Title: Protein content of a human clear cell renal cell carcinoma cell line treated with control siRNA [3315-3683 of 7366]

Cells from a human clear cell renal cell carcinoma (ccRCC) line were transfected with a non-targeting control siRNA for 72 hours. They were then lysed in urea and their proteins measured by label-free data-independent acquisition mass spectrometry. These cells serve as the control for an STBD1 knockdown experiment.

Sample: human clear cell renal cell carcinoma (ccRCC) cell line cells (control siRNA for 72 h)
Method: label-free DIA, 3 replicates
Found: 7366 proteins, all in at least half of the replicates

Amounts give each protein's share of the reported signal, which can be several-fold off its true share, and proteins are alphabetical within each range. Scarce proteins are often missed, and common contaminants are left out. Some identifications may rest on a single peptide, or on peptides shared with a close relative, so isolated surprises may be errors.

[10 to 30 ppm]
ABCB7
ABHD16A
ABI2
ACBD5
ACOT8
ACSL1
AGAP3
AGPAT2
AKAP13
ALDH1A3
ALDH3A1/ALDH3B1/ALDH3A2
AMFR
ANKLE2
ANKRD13A
AP3M2/AP3M1
APBB1IP
APIP
ARAF
ARF1
ARFGEF2/ARFGEF1
ARID1A
ARIH1
ARK2N
ASAP1
ASH2L
ASPM
ATG12
AVL9
BAK1
BLOC1S2
BNIP3L
BRCC3
BRK1
C15orf40
C19orf25
C1orf174
CBL
CD320
CD46
CD70
CD81
CDC27
CDKN2AIPNL
CELF2/CELF1
CETN2
CHCHD5
CHID1
CIT
CLPTM1L
CNOT11
CNRIP1
COG4
COMMD9
CPPED1
CPSF4
CTBS
CTPS2
CTU1
CUL3
CUSTOS
CXADR
DBR1
DCDC2
DCUN1D1
DDI2
DDX10
DECR2
DENND10
DHODH
DHRS4L2
DHX35
DICER1
DIDO1
DLGAP5
DNAAF10
DNAJC1
DNAJC10
DNLZ
DPF2
DPYD
DUS2
ECD
EED
EGLN1
EIF2D
ELMO1/ELMO2
EMC3
ENOPH1
EPN2
ERCC3
EXD2
EXOC1
EXOC2
EXOC3
EXOC6B
EXOC8
F11R
FAM133B/FAM133A
FAM169A
FAM91A1
FAR1
FECH
FILIP1L
GAA
GALNT7
GATAD2B
GCC2
GCDH
GCFC2
GDAP1
GMNN
GOLGA5
GPAA1
GPALPP1
GRIPAP1
GSDMD
GSK3A
GTF2A2
GTF2H4
GTF2H5
GTF3C2
GTF3C4
GTPBP1
HBS1L
HDAC3/HDAC1/HDAC2
HEATR6
HMGCS2/HMGCS1
HNRNPLL
HSDL1
HSF1
HYPK
IFT27
IMPDH1
IRF2BP2
ISY1
KCMF1
KCNAB2
KIAA2013
KIDINS220
KIF1B
KIF2A
KIF3A
KIN
KRAS
KYAT3
L1RE1
LACTB2
LANCL2
LEMD3
LPCAT3
LRRC57
LSM1
LTV1
LYSMD2
MAD1L1
MAK16
MAP2K4
MAP4K4/MINK1/TNIK
MAP4K5
MAP7D3
MAPK14
MAPK9
MAPKAPK3
MARCHF5
MBD2
MECR
METTL5
MICOS13
MMTAG2
MON2
MORC2
MPHOSPH10
MRM1
MRPL3
MRPL32
MRPS33
MSI2
MSTO1
MTG1
MTIF2
MTMR6
MTOR
MVB12A
MVD
MX1
MYO1E
NAA35
NACC1
NAGPA
NBAS
NCAPG
NCDN
NDUFA6
NEK1
NELFA
NF2
NOB1
NOL3
NOM1
NSUN4
NUCB2
NUDCD3
NUDT19
NUMBL
NUP188
NUP62
OCLN
OCRL
OSBPL11/OSBPL10
OTOF
OTULIN
PACSIN3
PALS1
PALS2
PAM16
PANK4
PATL1
PBK
PCM1
PDE6D
PDP1
PDS5B
PEX11B
PEX14
PEX19
PFKFB2/PFKFB3/PFKFB4
PI4K2A
PIGK
PIGU
PINX1
PLA2G15
PLAUR
PLS1
PLSCR3
PLXNB2
PNMA2
POGLUT1
POLB
POLE4
POLR2I
POLR2K
POM121C/POM121
POMP
POP7
PPM1A
PPP4R1
PPP4R2
PPP4R3B/PPP4R3A
PREPL
PRKACA/PRKACB
PRKAG1
PRKCB/PRKCA/PRKCQ/…
PSMB10
PSME3IP1
PTK2
PTPRF
PUM2
PURA
PURB
QSOX2
RAB11FIP5
RABEPK
RABGAP1L/RABGAP1
RAF1/ARAF/BRAF
RAMAC
RANBP9
RBM27
RBM38
RBP7
RETREG2
RETSAT
RGS10
RILPL1
RING1
RIPK1
RNASEH2A
RNASET2
RNF20
RPP30
RTKN
RUSF1
RWDD4
SAP130
SCLY
SCYL2
SDCBP
SDE2
SEC14L1
SEC24B
SH3GLB2
SHPK
SIN3A
SLC25A20
SLC7A6OS
SMARCC1
SMG1
SMIM20
SMPD4
SMURF2
SNAPIN
SNRNP27
SNTB2
SNX11
SNX27
SOX9
SPATA20
SPRY4
SPRYD7
STK24
SUGP1
SUGP2
SUPT4H1
SYNRG
SYVN1
TAF10
TANC2
TATDN1
TAX1BP1
TBC1D17
TKFC
TLCD3A
TLK2/TLK1
TM9SF1
TMA16
TMEM115
TMEM126B
TMEM160
TMEM179B
TOP2B
TOR1AIP2
TRADD
TRAPPC1
TRMT1L
TRMT61A
TRNT1
TSEN34
TTYH3
TYMS
UBE2D1/UBE2D4
UBE2L6
UBXN7
UFL1
URB2
URI1
USP11
USP4
USP47
VPS33A
VPS33B
VPS4A
VPS51
WASHC3
WASHC4
WDFY2
WDR26
WDR44
WDR70
WDR82
WTAP
XAB2
XIAP
XRCC4
YIF1A
YME1L1
ZC3H13
ZC3HC1
ZNF384
ZNF598
ZNF804B